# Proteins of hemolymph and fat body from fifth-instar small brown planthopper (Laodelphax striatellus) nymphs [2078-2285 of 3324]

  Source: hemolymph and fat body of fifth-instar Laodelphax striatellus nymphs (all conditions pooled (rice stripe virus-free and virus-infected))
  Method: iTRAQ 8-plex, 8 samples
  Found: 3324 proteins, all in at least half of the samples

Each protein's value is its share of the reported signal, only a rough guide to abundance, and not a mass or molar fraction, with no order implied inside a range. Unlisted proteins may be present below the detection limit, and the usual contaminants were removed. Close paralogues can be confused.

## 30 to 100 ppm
{"id": "AIM18", "description": "sp_C5DRI2_AIM18_ZYGRC Altered inheritance of mitochondria protein 18, mitochondrial", "organism": "Zygosaccharomyces rouxii"}
{"id": "Cluster-10348.0", "description": "XP_009492847.1 20S proteasome subunit beta 4", "organism": "Fonticula alba"}
{"id": "Cluster-10539.0", "description": "XP_011429566.1 PREDICTED: inorganic pyrophosphatase isoform X1", "organism": "Crassostrea gigas"}
{"id": "Cluster-10778.0", "description": "XP_004361016.1 enoyl-CoA hydratase", "organism": "Cavenderia fasciculata"}
{"id": "Cluster-10810.0", "description": "KRW98674.1 PDCD5-related protein", "organism": "Pseudocohnilembus persalinus"}
{"id": "Cluster-10881.0", "description": "AON76443.1 defender against apoptotic death", "organism": "Marsupenaeus japonicus"}
{"id": "Cluster-11588.0", "description": "XP_022204083.1 uncharacterized protein LOC111060721", "organism": "Nilaparvata lugens"}
{"id": "Cluster-11803.0", "description": "EGC33954.1 AAA ATPase domain-containing protein", "organism": "Dictyostelium purpureum"}
{"id": "Cluster-12170.0", "description": "XP_022189117.1 sodium..potassium-transporting ATPase subunit beta-2-like", "organism": "Nilaparvata lugens"}
{"id": "Cluster-12287.1", "description": "XP_011875356.1 PREDICTED: allantoinase, mitochondrial isoform X1", "organism": "Vollenhovia emeryi"}
{"id": "Cluster-12377.0", "description": "CEO95459.1 hypothetical protein PBRA_004185", "organism": "Plasmodiophora brassicae"}
{"id": "Cluster-12381.0", "description": "EDQ88392.1 predicted protein", "organism": "Monosiga brevicollis"}
{"id": "Cluster-1254.0", "description": "XP_013419130.1 endophilin-A3 isoform X2", "organism": "Lingula anatina"}
{"id": "Cluster-12879.0", "description": "PAA87426.1 hypothetical protein BOX15_Mlig024683g2", "organism": "Macrostomum lignano"}
{"id": "Cluster-1602.0", "description": "CDI83295.1 ubiquitin, putative", "organism": "Eimeria acervulina"}
{"id": "Cluster-1614.0", "description": "XP_011567018.1 PREDICTED: probable beta-glucosidase btgE", "organism": "Plutella xylostella"}
{"id": "Cluster-1772.0", "description": "XP_002602451.1 hypothetical protein BRAFLDRAFT_113482", "organism": "Branchiostoma floridae"}
{"id": "Cluster-1847.0", "description": "XP_011567318.1 PREDICTED: ribosome biogenesis protein BRX1-like", "organism": "Plutella xylostella"}
{"id": "Cluster-2033.0", "description": "XP_020909456.1 uncharacterized protein LOC110247366", "organism": "Exaiptasia pallida"}
{"id": "Cluster-2262.0", "description": "XP_022187866.1 lisH domain and HEAT repeat-containing protein KIAA1468 homolog", "organism": "Nilaparvata lugens"}
{"id": "Cluster-2327.0", "description": "KCV67355.1 hypothetical protein H696_06223", "organism": "Fonticula alba"}
{"id": "Cluster-2466.0", "description": "XP_022206006.1 uncharacterized protein LOC111062587", "organism": "Nilaparvata lugens"}
{"id": "Cluster-2605.0", "description": "XP_022188534.1 uncharacterized protein LOC111047168", "organism": "Nilaparvata lugens"}
{"id": "Cluster-2874.0", "description": "PRP73562.1 hypothetical protein PROFUN_02571", "organism": "Planoprotostelium fungivorum"}
{"id": "Cluster-2976.0", "description": "AQT27102.1 putative serine hydroxymethyltransferase, partial", "organism": "Nilaparvata lugens"}
{"id": "Cluster-3119.0", "description": "ELT89085.1 hypothetical protein CAPTEDRAFT_152704", "organism": "Capitella teleta"}
{"id": "Cluster-4182.0", "description": "KMQ81503.1 translation initiation factor 4f, partial", "organism": "Lasius niger"}
{"id": "Cluster-4377.0", "description": "XP_001914539.1 60S ribosomal protein L34, putative", "organism": "Entamoeba histolytica"}
{"id": "Cluster-4427.0", "description": "XP_022200544.1 ras GTPase-activating protein 1, partial", "organism": "Nilaparvata lugens"}
{"id": "Cluster-4453.0", "description": "XP_017490134.1 PREDICTED: eukaryotic initiation factor 4A-III-like, partial", "organism": "Rhagoletis zephyria"}
{"id": "Cluster-4739.0", "description": "XP_014260772.1 mitochondrial pyruvate carrier 1", "organism": "Cimex lectularius"}
{"id": "Cluster-4992.0", "description": "OWR50115.1 NADH dehydrogenase", "organism": "Danaus plexippus"}
{"id": "Cluster-5199.0", "description": "EDO47464.1 predicted protein", "organism": "Nematostella vectensis"}
{"id": "Cluster-5711.4", "description": "XP_022184216.1 filamin-A", "organism": "Nilaparvata lugens"}
{"id": "Cluster-5917.1", "description": "KXJ08496.1 MKI67 FHA domain-interacting nucleolar phosphoprotein-like", "organism": "Exaiptasia pallida"}
{"id": "Cluster-6135.0", "description": "EGG22963.1 hypothetical protein DFA_05093", "organism": "Cavenderia fasciculata"}
{"id": "Cluster-6209.0", "description": "XP_014244477.1 dmX-like protein 2 isoform X5", "organism": "Cimex lectularius"}
{"id": "Cluster-640.0", "description": "EDQ91775.1 predicted protein, partial", "organism": "Monosiga brevicollis"}
{"id": "Cluster-6480.0", "description": "GAU97597.1 hypothetical protein RvY_08870", "organism": "Ramazzottius varieornatus"}
{"id": "Cluster-7185.0", "description": "OWF36976.1 60S ribosomal protein L8", "organism": "Mizuhopecten yessoensis"}
{"id": "Cluster-7579.0", "description": "PRP83512.1 stearic acid desaturase", "organism": "Planoprotostelium fungivorum"}
{"id": "Cluster-7591.10005", "description": "XP_022198364.1 melanotransferrin", "organism": "Nilaparvata lugens"}
{"id": "Cluster-7591.10297", "description": "XP_022207909.1 rab5 GDP..GTP exchange factor", "organism": "Nilaparvata lugens"}
{"id": "Cluster-7591.10317", "description": "XP_022184296.1 prostaglandin E synthase 3 isoform X1", "organism": "Nilaparvata lugens"}
{"id": "Cluster-7591.1063", "description": "XP_022201227.1 pleckstrin homology domain-containing family F member 2 isoform X2", "organism": "Nilaparvata lugens"}
{"id": "Cluster-7591.10716", "description": "XP_022206588.1 retinol dehydrogenase 14 isoform X2", "organism": "Nilaparvata lugens"}
{"id": "Cluster-7591.10805", "description": "XP_022192461.1 double-stranded RNA-specific editase 1", "organism": "Nilaparvata lugens"}
{"id": "Cluster-7591.10888", "description": "XP_022187344.1 uncharacterized protein LOC111046158", "organism": "Nilaparvata lugens"}
{"id": "Cluster-7591.10890", "description": "BAI83426.1 sugar transporter 12", "organism": "Nilaparvata lugens"}
{"id": "Cluster-7591.10951", "description": "XP_022200796.1 pyrroline-5-carboxylate reductase-like isoform X2", "organism": "Nilaparvata lugens"}
{"id": "Cluster-7591.10967", "description": "XP_022207836.1 NADH dehydrogenase [ubiquinone] 1 alpha subcomplex subunit 6", "organism": "Nilaparvata lugens"}
{"id": "Cluster-7591.10978", "description": "XP_022189010.1 alpha-tocopherol transfer protein-like", "organism": "Nilaparvata lugens"}
{"id": "Cluster-7591.11014", "description": "ASL05032.1 macrophage migration inhibitory factor", "organism": "Nilaparvata lugens"}
{"id": "Cluster-7591.11233", "description": "XP_020809546.1 polyubiquitin-like isoform X5", "organism": "Drosophila serrata"}
{"id": "Cluster-7591.11360", "description": "XP_022199436.1 sphingomyelin synthase-related 1-like", "organism": "Nilaparvata lugens"}
{"id": "Cluster-7591.11406", "description": "CFW94149.1 Csa-calmodulin 1, partial", "organism": "Cupiennius salei"}
{"id": "Cluster-7591.11519", "description": "XP_022185480.1 CDGSH iron-sulfur domain-containing protein 3, mitochondrial", "organism": "Nilaparvata lugens"}
{"id": "Cluster-7591.1158", "description": "XP_022194296.1 protein lin-54 homolog", "organism": "Nilaparvata lugens"}
{"id": "Cluster-7591.11708", "description": "KYN02378.1 Dynein light chain 2, cytoplasmic, partial", "organism": "Cyphomyrmex costatus"}
{"id": "Cluster-7591.11765", "description": "XP_022194105.1 ruvB-like 2", "organism": "Nilaparvata lugens"}
{"id": "Cluster-7591.12400", "description": "XP_022184268.1 acyl-CoA Delta..11.. desaturase-like", "organism": "Nilaparvata lugens"}
{"id": "Cluster-7591.12410", "description": "XP_022201868.1 40S ribosomal protein S5-like", "organism": "Nilaparvata lugens"}
{"id": "Cluster-7591.12431", "description": "XP_014240577.1 pre-rRNA processing protein FTSJ3", "organism": "Cimex lectularius"}
{"id": "Cluster-7591.12555", "description": "XP_022196119.1 1,2-dihydroxy-3-keto-5-methylthiopentene dioxygenase", "organism": "Nilaparvata lugens"}
{"id": "Cluster-7591.12671", "description": "XP_022195785.1 ER membrane protein complex subunit 10", "organism": "Nilaparvata lugens"}
{"id": "Cluster-7591.12778", "description": "EEB14806.1 conserved hypothetical protein", "organism": "Pediculus humanus"}
{"id": "Cluster-7591.12815", "description": "XP_022186009.1 uncharacterized protein CG5098-like", "organism": "Nilaparvata lugens"}
{"id": "Cluster-7591.12931", "description": "AQS60693.1 rac-GTP binding protein", "organism": "Sogatella furcifera"}
{"id": "Cluster-7591.12941", "description": "XP_022192770.1 dihydropteridine reductase", "organism": "Nilaparvata lugens"}
{"id": "Cluster-7591.13138", "description": "XP_022189446.1 retinol dehydrogenase 13-like", "organism": "Nilaparvata lugens"}
{"id": "Cluster-7591.13289", "description": "XP_022193435.1 rab GTPase-activating protein 1-like", "organism": "Nilaparvata lugens"}
{"id": "Cluster-7591.13308", "description": "XP_022184670.1 uncharacterized protein LOC111043934 isoform X2", "organism": "Nilaparvata lugens"}
{"id": "Cluster-7591.13325", "description": "BAI83428.1 sugar transporter 14", "organism": "Nilaparvata lugens"}
{"id": "Cluster-7591.13503", "description": "XP_022207901.1 far upstream element-binding protein 3-like", "organism": "Nilaparvata lugens"}
{"id": "Cluster-7591.13689", "description": "XP_022184488.1 LOW QUALITY PROTEIN: lysine-specific demethylase 3A-like", "organism": "Nilaparvata lugens"}
{"id": "Cluster-7591.13803", "description": "XP_022188597.1 zinc finger protein-like 1", "organism": "Nilaparvata lugens"}
{"id": "Cluster-7591.13844", "description": "XP_023703865.1 heterogeneous nuclear ribonucleoprotein L isoform X2", "organism": "Cryptotermes secundus"}
{"id": "Cluster-7591.13972", "description": "XP_022184484.1 probable ribosome biogenesis protein RLP24", "organism": "Nilaparvata lugens"}
{"id": "Cluster-7591.14018", "description": "BAQ02370.1 sugar transporter", "organism": "Nilaparvata lugens"}
{"id": "Cluster-7591.14108", "description": "XP_022187331.1 platelet-activating factor acetylhydrolase-like", "organism": "Nilaparvata lugens"}
{"id": "Cluster-7591.14125", "description": "XP_022189114.1 thioredoxin-related transmembrane protein 2 homolog", "organism": "Nilaparvata lugens"}
{"id": "Cluster-7591.14184", "description": "XP_022192562.1 uncharacterized protein LOC111050532", "organism": "Nilaparvata lugens"}
{"id": "Cluster-7591.14232", "description": "XP_022194535.1 arrestin domain-containing protein 17-like", "organism": "Nilaparvata lugens"}
{"id": "Cluster-7591.14646", "description": "XP_021915867.1 peptidylprolyl isomerase domain and WD repeat-containing protein 1 isoform X1", "organism": "Zootermopsis nevadensis"}
{"id": "Cluster-7591.15196", "description": "XP_022198380.1 nucleosome-remodeling factor subunit NURF301", "organism": "Nilaparvata lugens"}
{"id": "Cluster-7591.15275", "description": "XP_022202100.1 LOW QUALITY PROTEIN: rho guanine nucleotide exchange factor 10-like", "organism": "Nilaparvata lugens"}
{"id": "Cluster-7591.15330", "description": "XP_022204911.1 vacuolar protein sorting-associated protein 13", "organism": "Nilaparvata lugens"}
{"id": "Cluster-7591.15350", "description": "ENN75158.1 hypothetical protein YQE_08271, partial", "organism": "Dendroctonus ponderosae"}
{"id": "Cluster-7591.15448", "description": "XP_022198804.1 sensory neuron membrane protein 1-like", "organism": "Nilaparvata lugens"}
{"id": "Cluster-7591.15594", "description": "XP_022184350.1 COP9 signalosome complex subunit 1", "organism": "Nilaparvata lugens"}
{"id": "Cluster-7591.15639", "description": "XP_022200099.1 uncharacterized protein LOC111056991", "organism": "Nilaparvata lugens"}
{"id": "Cluster-7591.15647", "description": "XP_022198459.1 sorting nexin-12", "organism": "Nilaparvata lugens"}
{"id": "Cluster-7591.15671", "description": "XP_019867559.1 PREDICTED: protein amalgam-like isoform X3", "organism": "Aethina tumida"}
{"id": "Cluster-7591.15797", "description": "XP_022197449.1 uncharacterized protein LOC111054685", "organism": "Nilaparvata lugens"}
{"id": "Cluster-7591.15942", "description": "XP_022196337.1 protein tumorous imaginal discs, mitochondrial-like isoform X2", "organism": "Nilaparvata lugens"}
{"id": "Cluster-7591.15993", "description": "XP_022200356.1 F-box..WD repeat-containing protein 9-like isoform X1", "organism": "Nilaparvata lugens"}
{"id": "Cluster-7591.16018", "description": "AJO25039.1 chitinase", "organism": "Nilaparvata lugens"}
{"id": "Cluster-7591.16031", "description": "XP_017473340.1 PREDICTED: serine..threonine-protein phosphatase 6 regulatory ankyrin repeat subunit B-like, partial", "organism": "Rhagoletis zephyria"}
{"id": "Cluster-7591.16251", "description": "XP_022197400.1 stress-induced-phosphoprotein 1", "organism": "Nilaparvata lugens"}
{"id": "Cluster-7591.16308", "description": "XP_014242236.1 myosin-IA", "organism": "Cimex lectularius"}
{"id": "Cluster-7591.16417", "description": "XP_022192188.1 WD repeat-containing protein 48", "organism": "Nilaparvata lugens"}
{"id": "Cluster-7591.16485", "description": "BAQ02356.1 sugar transporter", "organism": "Nilaparvata lugens"}
{"id": "Cluster-7591.16922", "description": "XP_022200246.1 WD40 repeat-containing protein SMU1", "organism": "Nilaparvata lugens"}
{"id": "Cluster-7591.17132", "description": "XP_022185482.1 dynactin subunit 1", "organism": "Nilaparvata lugens"}
{"id": "Cluster-7591.17308", "description": "XP_022200409.1 adenine phosphoribosyltransferase-like", "organism": "Nilaparvata lugens"}
{"id": "Cluster-7591.17414", "description": "XP_022192919.1 probable 39S ribosomal protein L45, mitochondrial", "organism": "Nilaparvata lugens"}
{"id": "Cluster-7591.17485", "description": "XP_022192586.1 nucleoplasmin-like protein", "organism": "Nilaparvata lugens"}
{"id": "Cluster-7591.17498", "description": "XP_022205397.1 programmed cell death 6-interacting protein", "organism": "Nilaparvata lugens"}
{"id": "Cluster-7591.17503", "description": "AGN52753.1 cytochrome P450", "organism": "Laodelphax striatellus"}
{"id": "Cluster-7591.17613", "description": "XP_022193829.1 sister chromatid cohesion protein PDS5 homolog B", "organism": "Nilaparvata lugens"}
{"id": "Cluster-7591.17694", "description": "XP_022199616.1 glucosidase 2 subunit beta-like", "organism": "Nilaparvata lugens"}
{"id": "Cluster-7591.17742", "description": "XP_022207831.1 uncharacterized protein LOC111064413 isoform X2", "organism": "Nilaparvata lugens"}
{"id": "Cluster-7591.17779", "description": "XP_022186084.1 neurogenic protein mastermind-like", "organism": "Nilaparvata lugens"}
{"id": "Cluster-7591.17947", "description": "XP_022196544.1 CRAL-TRIO domain-containing protein C3H8.02", "organism": "Nilaparvata lugens"}
{"id": "Cluster-7591.18182", "description": "XP_022191336.1 UPF0505 protein C16orf62 homolog", "organism": "Nilaparvata lugens"}
{"id": "Cluster-7591.18352", "description": "XP_022197586.1 torsin-1A-like", "organism": "Nilaparvata lugens"}
{"id": "Cluster-7591.18503", "description": "XP_022200770.1 beta carbonic anhydrase 1-like", "organism": "Nilaparvata lugens"}
{"id": "Cluster-7591.186", "description": "XP_022193589.1 uncharacterized protein LOC111051386", "organism": "Nilaparvata lugens"}
{"id": "Cluster-7591.18850", "description": "XP_022192588.1 nucleotide exchange factor SIL1 isoform X2", "organism": "Nilaparvata lugens"}
{"id": "Cluster-7591.18961", "description": "XP_022187137.1 retinol-binding protein pinta-like", "organism": "Nilaparvata lugens"}
{"id": "Cluster-7591.19065", "description": "XP_022190516.1 uncharacterized protein LOC111048842", "organism": "Nilaparvata lugens"}
{"id": "Cluster-7591.19083", "description": "XP_022205416.1 golgin subfamily A member 2-like", "organism": "Nilaparvata lugens"}
{"id": "Cluster-7591.19124", "description": "XP_022194735.1 protein maelstrom 2-like", "organism": "Nilaparvata lugens"}
{"id": "Cluster-7591.19266", "description": "XP_022194679.1 GDP-L-fucose synthase", "organism": "Nilaparvata lugens"}
{"id": "Cluster-7591.1933", "description": "XP_022192972.1 general vesicular transport factor p115", "organism": "Nilaparvata lugens"}
{"id": "Cluster-7591.19419", "description": "XP_014289230.1 UDP-N-acetylhexosamine pyrophosphorylase", "organism": "Halyomorpha halys"}
{"id": "Cluster-7591.19466", "description": "PNF38350.1 Guanine nucleotide-binding protein subunit gamma-1, partial", "organism": "Cryptotermes secundus"}
{"id": "Cluster-7591.19493", "description": "XP_022195086.1 probable malonyl-CoA-acyl carrier protein transacylase, mitochondrial", "organism": "Nilaparvata lugens"}
{"id": "Cluster-7591.19597", "description": "XP_022191607.1 GTPase-activating protein and VPS9 domain-containing protein 1", "organism": "Nilaparvata lugens"}
{"id": "Cluster-7591.19673", "description": "XP_022192839.1 putative ferric-chelate reductase 1 homolog", "organism": "Nilaparvata lugens"}
{"id": "Cluster-7591.20119", "description": "XP_024217622.1 phosphatidylinositol-binding clathrin assembly protein LAP isoform X3", "organism": "Halyomorpha halys"}
{"id": "Cluster-7591.20259", "description": "XP_022185195.1 protein UBASH3A homolog isoform X1", "organism": "Nilaparvata lugens"}
{"id": "Cluster-7591.2028", "description": "XP_022205604.1 uncharacterized protein LOC111062213", "organism": "Nilaparvata lugens"}
{"id": "Cluster-7591.20431", "description": "XP_011503871.1 PREDICTED: kinesin-like protein Klp10A", "organism": "Ceratosolen solmsi"}
{"id": "Cluster-7591.20531", "description": "ALP82111.1 gamma-tubulin", "organism": "Nilaparvata lugens"}
{"id": "Cluster-7591.20599", "description": "XP_014244779.1 DNA-directed RNA polymerase III subunit RPC1", "organism": "Cimex lectularius"}
{"id": "Cluster-7591.20887", "description": "XP_022196236.1 mitochondrial inner membrane protease ATP23 homolog", "organism": "Nilaparvata lugens"}
{"id": "Cluster-7591.20891", "description": "XP_022200268.1 5'-AMP-activated protein kinase catalytic subunit alpha-2", "organism": "Nilaparvata lugens"}
{"id": "Cluster-7591.20973", "description": "XP_022195343.1 LOW QUALITY PROTEIN: cell division cycle and apoptosis regulator protein 1-like", "organism": "Nilaparvata lugens"}
{"id": "Cluster-7591.21020", "description": "XP_022192183.1 DNA replication licensing factor Mcm7", "organism": "Nilaparvata lugens"}
{"id": "Cluster-7591.21256", "description": "XP_022186126.1 LOW QUALITY PROTEIN: actin-binding LIM protein 3-like", "organism": "Nilaparvata lugens"}
{"id": "Cluster-7591.21528", "description": "XP_022193573.1 LIM and SH3 domain protein F42H10.3-like isoform X1", "organism": "Nilaparvata lugens"}
{"id": "Cluster-7591.21773", "description": "XP_022202135.1 aldose 1-epimerase-like", "organism": "Nilaparvata lugens"}
{"id": "Cluster-7591.21881", "description": "XP_022185383.1 LOW QUALITY PROTEIN: Ig-like and fibronectin type-III domain-containing protein 1", "organism": "Nilaparvata lugens"}
{"id": "Cluster-7591.21992", "description": "XP_022186203.1 dnaJ homolog subfamily C member 25 homolog", "organism": "Nilaparvata lugens"}
{"id": "Cluster-7591.22165", "description": "XP_022199892.1 C-Myc-binding protein-like", "organism": "Nilaparvata lugens"}
{"id": "Cluster-7591.22369", "description": "XP_022199302.1 tumor protein p63-regulated gene 1-like protein", "organism": "Nilaparvata lugens"}
{"id": "Cluster-7591.22391", "description": "XP_022188527.1 zinc finger MYM-type protein 3-like isoform X2", "organism": "Nilaparvata lugens"}
{"id": "Cluster-7591.22645", "description": "XP_022192783.1 transcription elongation factor SPT5", "organism": "Nilaparvata lugens"}
{"id": "Cluster-7591.2265", "description": "XP_022199057.1 protein transport protein Sec24A isoform X1", "organism": "Nilaparvata lugens"}
{"id": "Cluster-7591.22657", "description": "XP_022199276.1 autophagy-related protein 16-1-like", "organism": "Nilaparvata lugens"}
{"id": "Cluster-7591.22887", "description": "XP_022206519.1 tRNA-splicing ligase RtcB homolog", "organism": "Nilaparvata lugens"}
{"id": "Cluster-7591.23050", "description": "XP_022187433.1 uncharacterized protein LOC111046239", "organism": "Nilaparvata lugens"}
{"id": "Cluster-7591.23156", "description": "XP_022204981.1 peptidyl-tRNA hydrolase 2, mitochondrial-like", "organism": "Nilaparvata lugens"}
{"id": "Cluster-7591.23172", "description": "XP_022187522.1 battenin isoform X1", "organism": "Nilaparvata lugens"}
{"id": "Cluster-7591.23411", "description": "PNF32499.1 Neuropathy target esterase sws", "organism": "Cryptotermes secundus"}
{"id": "Cluster-7591.2516", "description": "XP_022198709.1 uncharacterized protein LOC111055743", "organism": "Nilaparvata lugens"}
{"id": "Cluster-7591.3632", "description": "XP_021942853.1 protein SDA1 homolog", "organism": "Zootermopsis nevadensis"}
{"id": "Cluster-7591.4009", "description": "XP_022200490.1 uncharacterized protein LOC111057370, partial", "organism": "Nilaparvata lugens"}
{"id": "Cluster-7591.4374", "description": "XP_022196092.1 V-type proton ATPase subunit F 1", "organism": "Nilaparvata lugens"}
{"id": "Cluster-7591.4573", "description": "XP_022207785.1 4-hydroxyphenylpyruvate dioxygenase", "organism": "Nilaparvata lugens"}
{"id": "Cluster-7591.4839", "description": "XP_022191482.1 myosin-IA isoform X2", "organism": "Nilaparvata lugens"}
{"id": "Cluster-7591.4993", "description": "XP_022192224.1 NADH dehydrogenase [ubiquinone] 1 alpha subcomplex subunit 2", "organism": "Nilaparvata lugens"}
{"id": "Cluster-7591.5055", "description": "XP_022199552.1 ER membrane protein complex subunit 7", "organism": "Nilaparvata lugens"}
{"id": "Cluster-7591.5336", "description": "PNF21203.1 hypothetical protein B7P43_G05083", "organism": "Cryptotermes secundus"}
{"id": "Cluster-7591.5508", "description": "XP_022193045.1 eukaryotic translation initiation factor 4E-like", "organism": "Nilaparvata lugens"}
{"id": "Cluster-7591.6083", "description": "AIN44121.1 white-like protein", "organism": "Laodelphax striatellus"}
{"id": "Cluster-7591.6325", "description": "XP_022194819.1 calphotin-like", "organism": "Nilaparvata lugens"}
{"id": "Cluster-7591.6490", "description": "XP_022201269.1 neuronal acetylcholine receptor subunit alpha-5-like", "organism": "Nilaparvata lugens"}
{"id": "Cluster-7591.6748", "description": "XP_022199883.1 neurofilament medium polypeptide-like", "organism": "Nilaparvata lugens"}
{"id": "Cluster-7591.6965", "description": "XP_022187859.1 uncharacterized protein LOC111046587", "organism": "Nilaparvata lugens"}
{"id": "Cluster-7591.712", "description": "XP_022202769.1 Golgi SNAP receptor complex member 1-like", "organism": "Nilaparvata lugens"}
{"id": "Cluster-7591.7414", "description": "XP_022203775.1 quinone oxidoreductase-like protein 2", "organism": "Nilaparvata lugens"}
{"id": "Cluster-7591.7764", "description": "XP_022202705.1 uncharacterized protein LOC111059362", "organism": "Nilaparvata lugens"}
{"id": "Cluster-7591.7879", "description": "XP_022190027.1 NHP2-like protein 1 homolog", "organism": "Nilaparvata lugens"}
{"id": "Cluster-7591.8199", "description": "XP_022195366.1 ubiquitin domain-containing protein 1", "organism": "Nilaparvata lugens"}
{"id": "Cluster-7591.8278", "description": "XP_022187019.1 trithorax group protein osa-like", "organism": "Nilaparvata lugens"}
{"id": "Cluster-7591.8369", "description": "XP_022201467.1 uncharacterized protein LOC111058271", "organism": "Nilaparvata lugens"}
{"id": "Cluster-7591.8526", "description": "XP_022193384.1 mediator of RNA polymerase II transcription subunit 23", "organism": "Nilaparvata lugens"}
{"id": "Cluster-7591.8532", "description": "XP_022200862.1 casein kinase II subunit alpha", "organism": "Nilaparvata lugens"}
{"id": "Cluster-7591.8548", "description": "XP_022197891.1 ubiquinone biosynthesis protein COQ4 homolog, mitochondrial", "organism": "Nilaparvata lugens"}
{"id": "Cluster-7591.8620", "description": "XP_022197424.1 chromodomain-helicase-DNA-binding protein 1", "organism": "Nilaparvata lugens"}
{"id": "Cluster-7591.8799", "description": "AOS87598.1 annexin-B10", "organism": "Nilaparvata lugens"}
{"id": "Cluster-7591.8953", "description": "XP_022202796.1 UPF0160 protein MYG1, mitochondrial", "organism": "Nilaparvata lugens"}
{"id": "Cluster-7591.9059", "description": "XP_022188218.1 5'-3' exoribonuclease 1", "organism": "Nilaparvata lugens"}
{"id": "Cluster-7591.9436", "description": "XP_023720045.1 RING finger protein 121 isoform X1", "organism": "Cryptotermes secundus"}
{"id": "Cluster-7591.9534", "description": "XP_022200966.1 eukaryotic translation initiation factor 3 subunit K-like", "organism": "Nilaparvata lugens"}
{"id": "Cluster-7591.9558", "description": "XP_022195801.1 ankyrin-3-like", "organism": "Nilaparvata lugens"}
{"id": "Cluster-7591.961", "description": "XP_022194626.1 2-oxoglutarate and iron-dependent oxygenase domain-containing protein 3-like", "organism": "Nilaparvata lugens"}
{"id": "Cluster-7591.9817", "description": "XP_022200024.1 vacuolar protein sorting-associated protein 26B-like", "organism": "Nilaparvata lugens"}
{"id": "Cluster-7591.9830", "description": "XP_022194453.1 39S ribosomal protein L23, mitochondrial isoform X1", "organism": "Nilaparvata lugens"}
{"id": "Cluster-7636.0", "description": "XP_017463610.1 PREDICTED: histidine--tRNA ligase, mitochondrial-like, partial", "organism": "Rhagoletis zephyria"}
{"id": "Cluster-8023.0", "description": "EGD76874.1 hypothetical protein PTSG_12695", "organism": "Salpingoeca rosetta"}
{"id": "Cluster-8091.1", "description": "XP_017462943.1 PREDICTED: 2-oxoglutarate dehydrogenase, mitochondrial-like, partial", "organism": "Rhagoletis zephyria"}
{"id": "Cluster-8294.0", "description": "KRX00930.1 P-loop containing nucleoside triphosphate hydrolase", "organism": "Pseudocohnilembus persalinus"}
{"id": "Cluster-8853.0", "description": "XP_017487503.1 PREDICTED: cytochrome b5-like", "organism": "Rhagoletis zephyria"}
{"id": "Cluster-9138.0", "description": "XP_022195378.1 embryonic polarity protein dorsal-like", "organism": "Nilaparvata lugens"}
{"id": "Cluster-9252.0", "description": "XP_022199158.1 UHRF1-binding protein 1-like", "organism": "Nilaparvata lugens"}
{"id": "Cluster-9276.2", "description": "XP_022188167.1 NEDD8-activating enzyme E1 catalytic subunit", "organism": "Nilaparvata lugens"}
{"id": "Cluster-9615.0", "description": "XP_014272998.1 dnaJ homolog subfamily C member 30", "organism": "Halyomorpha halys"}
{"id": "Cluster-9804.0", "description": "XP_022204691.1 LOW QUALITY PROTEIN: putative amidase ARB_02965", "organism": "Nilaparvata lugens"}
{"id": "Cluster-9891.0", "description": "XP_002048206.2 uncharacterized protein Dvir_GJ11475", "organism": "Drosophila virilis"}
{"id": "Cluster-9917.0", "description": "XP_022188013.1 tRNA-dihydrouridine..16..17.. synthase", "organism": "Nilaparvata lugens"}
{"id": "MIX17", "description": "sp_Q03667_MIX17_YEAST Mitochondrial intermembrane space cysteine motif-containing protein MIX17", "organism": "Saccharomyces cerevisiae"}
{"id": "N7BML", "description": "sp_Q6C7L6_N7BML_YARLI NADH-ubiquinone oxidoreductase assembly factor N7BML", "organism": "Yarrowia lipolytica"}
{"id": "qcr-8", "description": "sp_P48503_QCR8_NEUCR Cytochrome b-c1 complex subunit 8", "organism": "Neurospora crassa"}
{"id": "S1", "description": "sp_Q8JYK1_RDRP_FDVS RNA-directed RNA polymerase VP1", "organism": "Fiji disease virus"}
{"id": "sec18", "description": "sp_Q9P7Q4_SEC18_SCHPO Vesicular-fusion protein sec18", "organism": "Schizosaccharomyces pombe"}